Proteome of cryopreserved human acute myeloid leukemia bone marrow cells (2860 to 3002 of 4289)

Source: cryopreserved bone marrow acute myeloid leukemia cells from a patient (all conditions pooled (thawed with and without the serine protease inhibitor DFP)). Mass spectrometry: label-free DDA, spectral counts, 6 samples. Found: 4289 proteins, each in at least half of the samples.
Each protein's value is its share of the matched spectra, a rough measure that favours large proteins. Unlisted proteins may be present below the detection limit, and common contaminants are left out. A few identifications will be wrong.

{"Rank": 2860, "Symbol": "TAF5L", "Protein id": "O75529", "Protein": "TAF5-like RNA polymerase II p300/CBP-associated factor-associated factor 65 kDa subunit 5L", "Share (ppm)": 52}
{"Rank": 2861, "Symbol": "GOSR1", "Protein id": "O95249", "Protein": "Golgi SNAP receptor complex member 1", "Share (ppm)": 52}
{"Rank": 2862, "Symbol": "RBMXL1", "Protein id": "Q96E39", "Protein": "RNA binding motif protein, X-linked-like-1", "Share (ppm)": 52}
{"Rank": 2863, "Symbol": "COPS7B", "Protein id": "Q9H9Q2", "Protein": "COP9 signalosome complex subunit 7b", "Share (ppm)": 52}
{"Rank": 2864, "Symbol": "NRM", "Protein id": "Q8IXM6", "Protein": "Nurim", "Share (ppm)": 52}
{"Rank": 2865, "Symbol": "CHD2", "Protein id": "O14647", "Protein": "Chromodomain-helicase-DNA-binding protein 2", "Share (ppm)": 52}
{"Rank": 2866, "Symbol": "UCK2", "Protein id": "Q9BZX2", "Protein": "Uridine-cytidine kinase 2", "Share (ppm)": 51}
{"Rank": 2867, "Symbol": "PCNP", "Protein id": "Q8WW12", "Protein": "PEST proteolytic signal-containing nuclear protein", "Share (ppm)": 51}
{"Rank": 2868, "Symbol": "LCLAT1", "Protein id": "Q6UWP7", "Protein": "Lysocardiolipin acyltransferase 1", "Share (ppm)": 51}
{"Rank": 2869, "Symbol": "SDF4", "Protein id": "Q9BRK5", "Protein": "45 kDa calcium-binding protein", "Share (ppm)": 51}
{"Rank": 2870, "Symbol": "COQ7", "Protein id": "Q99807", "Protein": "NADPH-dependent 3-demethoxyubiquinone 3-hydroxylase, mitochondrial", "Share (ppm)": 51}
{"Rank": 2871, "Symbol": "NLE1", "Protein id": "Q9NVX2", "Protein": "Notchless protein homolog 1", "Share (ppm)": 51}
{"Rank": 2872, "Symbol": "INIP", "Protein id": "Q9NRY2", "Protein": "SOSS complex subunit C", "Share (ppm)": 51}
{"Rank": 2873, "Symbol": "PIGU", "Protein id": "Q9H490", "Protein": "GPI-anchor transamidase component PIGU", "Share (ppm)": 51}
{"Rank": 2874, "Symbol": "SP3", "Protein id": "Q02447", "Protein": "Transcription factor Sp3", "Share (ppm)": 51}
{"Rank": 2875, "Symbol": "KIAA2013", "Protein id": "Q8IYS2", "Protein": "Uncharacterized protein KIAA2013", "Share (ppm)": 51}
{"Rank": 2876, "Symbol": "DMAC2L", "Protein id": "Q99766", "Protein": "ATP synthase subunit s, mitochondrial", "Share (ppm)": 51}
{"Rank": 2877, "Symbol": "SNX9", "Protein id": "Q9Y5X1", "Protein": "Sorting nexin-9", "Share (ppm)": 51}
{"Rank": 2878, "Symbol": "UBE2O", "Protein id": "Q9C0C9", "Protein": "(E3-independent) E2 ubiquitin-conjugating enzyme", "Share (ppm)": 51}
{"Rank": 2879, "Symbol": "FMC1", "Protein id": "Q96HJ9", "Protein": "Protein FMC1 homolog", "Share (ppm)": 51}
{"Rank": 2880, "Symbol": "H3BN98", "Protein id": "H3BN98", "Protein": "40S ribosomal protein S15a", "Share (ppm)": 51}
{"Rank": 2881, "Symbol": "DERL1", "Protein id": "Q9BUN8", "Protein": "Derlin-1", "Share (ppm)": 51}
{"Rank": 2882, "Symbol": "MAIP1", "Protein id": "Q8WWC4", "Protein": "m-AAA protease-interacting protein 1, mitochondrial", "Share (ppm)": 51}
{"Rank": 2883, "Symbol": "NDUFA3", "Protein id": "O95167", "Protein": "NADH dehydrogenase [ubiquinone] 1 alpha subcomplex subunit 3", "Share (ppm)": 51}
{"Rank": 2884, "Symbol": "ZNF185", "Protein id": "O15231", "Protein": "Zinc finger protein 185", "Share (ppm)": 51}
{"Rank": 2885, "Symbol": "HSPA14", "Protein id": "Q0VDF9", "Protein": "Heat shock 70 kDa protein 14", "Share (ppm)": 51}
{"Rank": 2886, "Symbol": "AMPD3", "Protein id": "Q01432", "Protein": "AMP deaminase 3", "Share (ppm)": 51}
{"Rank": 2887, "Symbol": "FAM50A", "Protein id": "Q14320", "Protein": "Protein FAM50A", "Share (ppm)": 51}
{"Rank": 2888, "Symbol": "ANAPC1", "Protein id": "Q9H1A4", "Protein": "Anaphase-promoting complex subunit 1", "Share (ppm)": 51}
{"Rank": 2889, "Symbol": "TXNL4A", "Protein id": "P83876", "Protein": "Thioredoxin-like protein 4A", "Share (ppm)": 50}
{"Rank": 2890, "Symbol": "LAMTOR4", "Protein id": "Q0VGL1", "Protein": "Ragulator complex protein LAMTOR4", "Share (ppm)": 50}
{"Rank": 2891, "Symbol": "OAS1", "Protein id": "P00973", "Protein": "2'-5'-oligoadenylate synthase 1", "Share (ppm)": 50}
{"Rank": 2892, "Symbol": "POLR2G", "Protein id": "P62487", "Protein": "DNA-directed RNA polymerase II subunit RPB7", "Share (ppm)": 50}
{"Rank": 2893, "Symbol": "EIF2D", "Protein id": "P41214", "Protein": "Eukaryotic translation initiation factor 2D", "Share (ppm)": 50}
{"Rank": 2894, "Symbol": "NFYC", "Protein id": "Q13952", "Protein": "Nuclear transcription factor Y subunit gamma", "Share (ppm)": 50}
{"Rank": 2895, "Symbol": "TOR1AIP2", "Protein id": "Q8NFQ8", "Protein": "Torsin-1A-interacting protein 2", "Share (ppm)": 50}
{"Rank": 2896, "Symbol": "DNASE2", "Protein id": "O00115", "Protein": "Deoxyribonuclease-2-alpha", "Share (ppm)": 50}
{"Rank": 2897, "Symbol": "SAP130", "Protein id": "Q9H0E3", "Protein": "Histone deacetylase complex subunit SAP130", "Share (ppm)": 50}
{"Rank": 2898, "Symbol": "TRIM38", "Protein id": "O00635", "Protein": "E3 ubiquitin-protein ligase TRIM38", "Share (ppm)": 50}
{"Rank": 2899, "Symbol": "REPIN1", "Protein id": "Q9BWE0", "Protein": "DNA-binding protein REPIN1", "Share (ppm)": 50}
{"Rank": 2900, "Symbol": "ENOPH1", "Protein id": "Q9UHY7", "Protein": "Enolase-phosphatase E1", "Share (ppm)": 50}
{"Rank": 2901, "Symbol": "ZNF622", "Protein id": "Q969S3", "Protein": "Cytoplasmic 60S subunit biogenesis factor ZNF622", "Share (ppm)": 50}
{"Rank": 2902, "Symbol": "CARHSP1", "Protein id": "Q9Y2V2", "Protein": "Calcium-regulated heat-stable protein 1", "Share (ppm)": 50}
{"Rank": 2903, "Symbol": "THEMIS2", "Protein id": "Q5TEJ8", "Protein": "Protein THEMIS2", "Share (ppm)": 50}
{"Rank": 2904, "Symbol": "ITGA2B", "Protein id": "P08514", "Protein": "Integrin alpha-IIb", "Share (ppm)": 50}
{"Rank": 2905, "Symbol": "AGO2", "Protein id": "Q9UKV8", "Protein": "Protein argonaute-2", "Share (ppm)": 50}
{"Rank": 2906, "Symbol": "MRPL16", "Protein id": "Q9NX20", "Protein": "Large ribosomal subunit protein uL16m", "Share (ppm)": 50}
{"Rank": 2907, "Symbol": "DAD1", "Protein id": "P61803", "Protein": "Dolichyl-diphosphooligosaccharide--protein glycosyltransferase subunit DAD1", "Share (ppm)": 50}
{"Rank": 2908, "Symbol": "PI4KA", "Protein id": "P42356", "Protein": "Phosphatidylinositol 4-kinase alpha", "Share (ppm)": 50}
{"Rank": 2909, "Symbol": "MEF2C", "Protein id": "Q06413", "Protein": "Myocyte-specific enhancer factor 2C", "Share (ppm)": 50}
{"Rank": 2910, "Symbol": "RAMAC", "Protein id": "Q9BTL3", "Protein": "RNA guanine-N7 methyltransferase activating subunit", "Share (ppm)": 50}
{"Rank": 2911, "Symbol": "MRPL48", "Protein id": "Q96GC5", "Protein": "Large ribosomal subunit protein mL48", "Share (ppm)": 50}
{"Rank": 2912, "Symbol": "IFI35", "Protein id": "P80217", "Protein": "Interferon-induced 35 kDa protein", "Share (ppm)": 49}
{"Rank": 2913, "Symbol": "CLPTM1", "Protein id": "O96005", "Protein": "Putative lipid scramblase CLPTM1", "Share (ppm)": 49}
{"Rank": 2914, "Symbol": "DERA", "Protein id": "Q9Y315", "Protein": "Deoxyribose-phosphate aldolase", "Share (ppm)": 49}
{"Rank": 2915, "Symbol": "ENDOD1", "Protein id": "O94919", "Protein": "Endonuclease domain-containing 1 protein", "Share (ppm)": 49}
{"Rank": 2916, "Symbol": "GPAT3", "Protein id": "Q53EU6", "Protein": "Glycerol-3-phosphate acyltransferase 3", "Share (ppm)": 49}
{"Rank": 2917, "Symbol": "SSU72", "Protein id": "Q9NP77", "Protein": "RNA polymerase II subunit A C-terminal domain phosphatase SSU72", "Share (ppm)": 49}
{"Rank": 2918, "Symbol": "HAGH", "Protein id": "Q16775", "Protein": "Hydroxyacylglutathione hydrolase, mitochondrial", "Share (ppm)": 49}
{"Rank": 2919, "Symbol": "AKR1C3", "Protein id": "P42330", "Protein": "Aldo-keto reductase family 1 member C3", "Share (ppm)": 49}
{"Rank": 2920, "Symbol": "STAT6", "Protein id": "P42226", "Protein": "Signal transducer and activator of transcription 6", "Share (ppm)": 49}
{"Rank": 2921, "Symbol": "RNASEH2B", "Protein id": "Q5TBB1", "Protein": "Ribonuclease H2 subunit B", "Share (ppm)": 49}
{"Rank": 2922, "Symbol": "GATD1", "Protein id": "Q8NB37", "Protein": "Glutamine amidotransferase-like class 1 domain-containing protein 1", "Share (ppm)": 49}
{"Rank": 2923, "Symbol": "TP53RK", "Protein id": "Q96S44", "Protein": "EKC/KEOPS complex subunit TP53RK", "Share (ppm)": 49}
{"Rank": 2924, "Symbol": "PTK2B", "Protein id": "Q14289", "Protein": "Protein-tyrosine kinase 2-beta", "Share (ppm)": 49}
{"Rank": 2925, "Symbol": "ATOX1", "Protein id": "O00244", "Protein": "Copper transport protein ATOX1", "Share (ppm)": 49}
{"Rank": 2926, "Symbol": "GID8", "Protein id": "Q9NWU2", "Protein": "Glucose-induced degradation protein 8 homolog", "Share (ppm)": 48}
{"Rank": 2927, "Symbol": "DBR1", "Protein id": "Q9UK59", "Protein": "Lariat debranching enzyme", "Share (ppm)": 48}
{"Rank": 2928, "Symbol": "SPG7", "Protein id": "Q9UQ90", "Protein": "Mitochondrial inner membrane m-AAA protease component paraplegin", "Share (ppm)": 48}
{"Rank": 2929, "Symbol": "PAPOLA", "Protein id": "P51003", "Protein": "Poly(A) polymerase alpha", "Share (ppm)": 48}
{"Rank": 2930, "Symbol": "LSM14B", "Protein id": "Q9BX40", "Protein": "Protein LSM14 homolog B", "Share (ppm)": 48}
{"Rank": 2931, "Symbol": "PPP1R14B", "Protein id": "Q96C90", "Protein": "Protein phosphatase 1 regulatory subunit 14B", "Share (ppm)": 48}
{"Rank": 2932, "Symbol": "GABARAPL2", "Protein id": "P60520", "Protein": "Gamma-aminobutyric acid receptor-associated protein-like 2", "Share (ppm)": 48}
{"Rank": 2933, "Symbol": "NOSIP", "Protein id": "Q9Y314", "Protein": "Nitric oxide synthase-interacting protein", "Share (ppm)": 48}
{"Rank": 2934, "Symbol": "UBE4A", "Protein id": "Q14139", "Protein": "Ubiquitin conjugation factor E4 A", "Share (ppm)": 48}
{"Rank": 2935, "Symbol": "MRPS11", "Protein id": "P82912", "Protein": "Small ribosomal subunit protein uS11m", "Share (ppm)": 48}
{"Rank": 2936, "Symbol": "OSBPL9", "Protein id": "Q96SU4", "Protein": "Oxysterol-binding protein-related protein 9", "Share (ppm)": 48}
{"Rank": 2937, "Symbol": "RBM19", "Protein id": "Q9Y4C8", "Protein": "Probable RNA-binding protein 19", "Share (ppm)": 48}
{"Rank": 2938, "Symbol": "ARSA", "Protein id": "P15289", "Protein": "Arylsulfatase A", "Share (ppm)": 48}
{"Rank": 2939, "Symbol": "VAPB", "Protein id": "O95292", "Protein": "Vesicle-associated membrane protein-associated protein B/C", "Share (ppm)": 48}
{"Rank": 2940, "Symbol": "NELFA", "Protein id": "Q9H3P2", "Protein": "Negative elongation factor A", "Share (ppm)": 48}
{"Rank": 2941, "Symbol": "CTDSPL2", "Protein id": "Q05D32", "Protein": "CTD small phosphatase-like protein 2", "Share (ppm)": 48}
{"Rank": 2942, "Symbol": "SATB1", "Protein id": "Q01826", "Protein": "DNA-binding protein SATB1", "Share (ppm)": 48}
{"Rank": 2943, "Symbol": "RAB5A", "Protein id": "P20339", "Protein": "Ras-related protein Rab-5A", "Share (ppm)": 48}
{"Rank": 2944, "Symbol": "QRSL1", "Protein id": "Q9H0R6", "Protein": "Glutamyl-tRNA(Gln) amidotransferase subunit A, mitochondrial", "Share (ppm)": 48}
{"Rank": 2945, "Symbol": "PIH1D1", "Protein id": "Q9NWS0", "Protein": "PIH1 domain-containing protein 1", "Share (ppm)": 48}
{"Rank": 2946, "Symbol": "TOX4", "Protein id": "O94842", "Protein": "TOX high mobility group box family member 4", "Share (ppm)": 48}
{"Rank": 2947, "Symbol": "ALDH3B1", "Protein id": "P43353", "Protein": "Aldehyde dehydrogenase family 3 member B1", "Share (ppm)": 47}
{"Rank": 2948, "Symbol": "DNAJC17", "Protein id": "Q9NVM6", "Protein": "DnaJ homolog subfamily C member 17", "Share (ppm)": 47}
{"Rank": 2949, "Symbol": "FHIT", "Protein id": "P49789", "Protein": "Bis(5'-adenosyl)-triphosphatase", "Share (ppm)": 47}
{"Rank": 2950, "Symbol": "CEBPA", "Protein id": "P49715", "Protein": "CCAAT/enhancer-binding protein alpha", "Share (ppm)": 47}
{"Rank": 2951, "Symbol": "PYGB", "Protein id": "P11216", "Protein": "Glycogen phosphorylase, brain form", "Share (ppm)": 47}
{"Rank": 2952, "Symbol": "ARL2", "Protein id": "P36404", "Protein": "ADP-ribosylation factor-like protein 2", "Share (ppm)": 47}
{"Rank": 2953, "Symbol": "ITIH2", "Protein id": "P19823", "Protein": "Inter-alpha-trypsin inhibitor heavy chain H2", "Share (ppm)": 47}
{"Rank": 2954, "Symbol": "USP47", "Protein id": "Q96K76", "Protein": "Ubiquitin carboxyl-terminal hydrolase 47", "Share (ppm)": 47}
{"Rank": 2955, "Symbol": "RB1", "Protein id": "P06400", "Protein": "Retinoblastoma-associated protein", "Share (ppm)": 47}
{"Rank": 2956, "Symbol": "RPL38", "Protein id": "P63173", "Protein": "Large ribosomal subunit protein eL38", "Share (ppm)": 47}
{"Rank": 2957, "Symbol": "PPP1R9B", "Protein id": "Q96SB3", "Protein": "Neurabin-2", "Share (ppm)": 47}
{"Rank": 2958, "Symbol": "ALG5", "Protein id": "Q9Y673", "Protein": "Dolichyl-phosphate beta-glucosyltransferase", "Share (ppm)": 47}
{"Rank": 2959, "Symbol": "IGHA1", "Protein id": "P01876", "Protein": "Immunoglobulin heavy constant alpha 1", "Share (ppm)": 47}
{"Rank": 2960, "Symbol": "PSTPIP2", "Protein id": "Q9H939", "Protein": "Proline-serine-threonine phosphatase-interacting protein 2", "Share (ppm)": 47}
{"Rank": 2961, "Symbol": "POTEE", "Protein id": "Q6S8J3", "Protein": "POTE ankyrin domain family member E", "Share (ppm)": 47}
{"Rank": 2962, "Symbol": "RUSF1", "Protein id": "Q96GQ5", "Protein": "RUS family member 1", "Share (ppm)": 47}
{"Rank": 2963, "Symbol": "VMP1", "Protein id": "Q96GC9", "Protein": "Vacuole membrane protein 1", "Share (ppm)": 47}
{"Rank": 2964, "Symbol": "UQCC2", "Protein id": "Q9BRT2", "Protein": "Ubiquinol-cytochrome c reductase complex assembly factor 2", "Share (ppm)": 47}
{"Rank": 2965, "Symbol": "CD36", "Protein id": "P16671", "Protein": "Platelet glycoprotein 4", "Share (ppm)": 47}
{"Rank": 2966, "Symbol": "CREB1", "Protein id": "P16220", "Protein": "Cyclic AMP-responsive element-binding protein 1", "Share (ppm)": 46}
{"Rank": 2967, "Symbol": "MAGED2", "Protein id": "Q9UNF1", "Protein": "Melanoma-associated antigen D2", "Share (ppm)": 46}
{"Rank": 2968, "Symbol": "YIF1A", "Protein id": "O95070", "Protein": "Protein YIF1A", "Share (ppm)": 46}
{"Rank": 2969, "Symbol": "POP1", "Protein id": "Q99575", "Protein": "Ribonucleases P/MRP protein subunit POP1", "Share (ppm)": 46}
{"Rank": 2970, "Symbol": "NCBP3", "Protein id": "Q53F19", "Protein": "Nuclear cap-binding protein subunit 3", "Share (ppm)": 46}
{"Rank": 2971, "Symbol": "ADI1", "Protein id": "Q9BV57", "Protein": "Acireductone dioxygenase", "Share (ppm)": 46}
{"Rank": 2972, "Symbol": "MRPL58", "Protein id": "Q14197", "Protein": "Large ribosomal subunit protein mL62", "Share (ppm)": 46}
{"Rank": 2973, "Symbol": "TMEM11", "Protein id": "P17152", "Protein": "Transmembrane protein 11, mitochondrial", "Share (ppm)": 46}
{"Rank": 2974, "Symbol": "ATXN10", "Protein id": "Q9UBB4", "Protein": "Ataxin-10", "Share (ppm)": 46}
{"Rank": 2975, "Symbol": "NTHL1", "Protein id": "P78549", "Protein": "Endonuclease III-like protein 1", "Share (ppm)": 46}
{"Rank": 2976, "Symbol": "MAN2B2", "Protein id": "Q9Y2E5", "Protein": "Epididymis-specific alpha-mannosidase", "Share (ppm)": 46}
{"Rank": 2977, "Symbol": "MGME1", "Protein id": "Q9BQP7", "Protein": "Mitochondrial genome maintenance exonuclease 1", "Share (ppm)": 46}
{"Rank": 2978, "Symbol": "IGHG2", "Protein id": "P01859", "Protein": "Immunoglobulin heavy constant gamma 2", "Share (ppm)": 46}
{"Rank": 2979, "Symbol": "DRAP1", "Protein id": "Q14919", "Protein": "Dr1-associated corepressor", "Share (ppm)": 46}
{"Rank": 2980, "Symbol": "GTPBP10", "Protein id": "A4D1E9", "Protein": "GTP-binding protein 10", "Share (ppm)": 46}
{"Rank": 2981, "Symbol": "EMC4", "Protein id": "Q5J8M3", "Protein": "ER membrane protein complex subunit 4", "Share (ppm)": 46}
{"Rank": 2982, "Symbol": "OSTC", "Protein id": "Q9NRP0", "Protein": "Oligosaccharyltransferase complex subunit OSTC", "Share (ppm)": 46}
{"Rank": 2983, "Symbol": "DPM3", "Protein id": "Q9P2X0", "Protein": "Dolichol-phosphate mannosyltransferase subunit 3", "Share (ppm)": 46}
{"Rank": 2984, "Symbol": "TOR1B", "Protein id": "O14657", "Protein": "Torsin-1B", "Share (ppm)": 46}
{"Rank": 2985, "Symbol": "DHX29", "Protein id": "Q7Z478", "Protein": "ATP-dependent RNA helicase DHX29", "Share (ppm)": 46}
{"Rank": 2986, "Symbol": "MEN1", "Protein id": "O00255", "Protein": "Menin", "Share (ppm)": 46}
{"Rank": 2987, "Symbol": "COX6A1", "Protein id": "P12074", "Protein": "Cytochrome c oxidase subunit 6A1, mitochondrial", "Share (ppm)": 46}
{"Rank": 2988, "Symbol": "CARM1", "Protein id": "Q86X55", "Protein": "Histone-arginine methyltransferase CARM1", "Share (ppm)": 46}
{"Rank": 2989, "Symbol": "MPV17", "Protein id": "P39210", "Protein": "Mitochondrial inner membrane protein Mpv17", "Share (ppm)": 46}
{"Rank": 2990, "Symbol": "WAS", "Protein id": "P42768", "Protein": "Actin nucleation-promoting factor WAS", "Share (ppm)": 46}
{"Rank": 2991, "Symbol": "ASL", "Protein id": "P04424", "Protein": "Argininosuccinate lyase", "Share (ppm)": 46}
{"Rank": 2992, "Symbol": "KDSR", "Protein id": "Q06136", "Protein": "3-ketodihydrosphingosine reductase", "Share (ppm)": 46}
{"Rank": 2993, "Symbol": "PEX3", "Protein id": "P56589", "Protein": "Peroxisomal biogenesis factor 3", "Share (ppm)": 46}
{"Rank": 2994, "Symbol": "TMEM245", "Protein id": "Q9H330", "Protein": "Transmembrane protein 245", "Share (ppm)": 46}
{"Rank": 2995, "Symbol": "NT5C2", "Protein id": "P49902", "Protein": "Cytosolic purine 5'-nucleotidase", "Share (ppm)": 46}
{"Rank": 2996, "Symbol": "POLR2L", "Protein id": "P62875", "Protein": "DNA-directed RNA polymerases I, II, and III subunit RPABC5", "Share (ppm)": 46}
{"Rank": 2997, "Symbol": "DUSP3", "Protein id": "P51452", "Protein": "Dual specificity protein phosphatase 3", "Share (ppm)": 46}
{"Rank": 2998, "Symbol": "TPMT", "Protein id": "P51580", "Protein": "Thiopurine S-methyltransferase", "Share (ppm)": 46}
{"Rank": 2999, "Symbol": "CDC23", "Protein id": "Q9UJX2", "Protein": "Cell division cycle protein 23 homolog", "Share (ppm)": 46}
{"Rank": 3000, "Symbol": "GIGYF2", "Protein id": "Q6Y7W6", "Protein": "GRB10-interacting GYF protein 2", "Share (ppm)": 46}
{"Rank": 3001, "Symbol": "RABL6", "Protein id": "Q3YEC7", "Protein": "Rab-like protein 6", "Share (ppm)": 46}
{"Rank": 3002, "Symbol": "CLCN7", "Protein id": "P51798", "Protein": "H(+)/Cl(-) exchange transporter 7", "Share (ppm)": 46}